# cspG (Cold shock-like protein CspG), Escherichia coli

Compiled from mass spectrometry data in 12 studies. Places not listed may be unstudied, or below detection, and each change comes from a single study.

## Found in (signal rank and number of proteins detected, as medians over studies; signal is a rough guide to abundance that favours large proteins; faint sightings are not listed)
- cultured cells (Escherichia coli with Escherichia phage hildybeyeler) [no. 280 of 2400 (1 study)]
- biofilm [no. 350 of 2400 (1 study)]
- cultured cells (Escherichia coli with Escherichia virus T7) [no. 1700 of 2700 (1 study)]

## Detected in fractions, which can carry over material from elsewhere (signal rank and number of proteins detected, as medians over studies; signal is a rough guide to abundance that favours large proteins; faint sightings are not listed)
- cultured cells, insoluble fraction [no. 89 of 2100 (1 study)]
- cultured cells, ribosomes [no. 55 of 660 (1 study)]
- cultured cells, soluble fraction [no. 440 of 2100 (1 study)]

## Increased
- recA deletion vs wild type, both treated with ciprofloxacin, in Escherichia coli clinical isolate FI10 cultures in LB medium: 1.6-fold (n=6)
- 0.5 mM IPTG vs no IPTG, phaB plasmid, in engineered E. coli strain MX203 cultures: 5.4-fold (n=3)

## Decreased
- human serum vs RPMI medium, 2 h, in Escherichia coli clinical strain B36 cells: 1.9-fold (n=6)
- fur deletion vs wild type, anaerobic growth, in uropathogenic Escherichia coli CFT073 cells grown in MOPS glucose minimal medium: 36-fold (n=3)
- aerobic vs anaerobic growth, wild type, in uropathogenic Escherichia coli CFT073 cells grown in MOPS glucose minimal medium: 30-fold (n=3)
- fur deletion vs wild type, anaerobic growth, in Escherichia coli K-12 MG1655 cells grown in MOPS glucose minimal medium: 3.5-fold (n=3)
- aerobic vs anaerobic growth, wild type, in Escherichia coli K-12 MG1655 cells grown in MOPS glucose minimal medium: 23-fold (n=3)
- carbon starvation (4 h in M9 salts without carbon) vs exponential growth in LB, in Escherichia coli K-12 cultures grown in LB: quantified only in exponential (n=2)
- exponential phase vs lag phase, in OOPS interphase (protein-RNA adducts) from UV-cross-linked Escherichia coli K-12 DH5α cells grown in M9LB medium: 5.2-fold (n=3)
- stationary phase (22 h) vs exponential phase (3 h), in Escherichia coli BLR(DE3) cells grown in Luria Bertani broth: 10-fold (n=5)
- Resc4 expression vs natural metC expression, in soluble fraction of E. coli delta metC cells grown in minimal medium to stationary phase: 2.7-fold (n=3)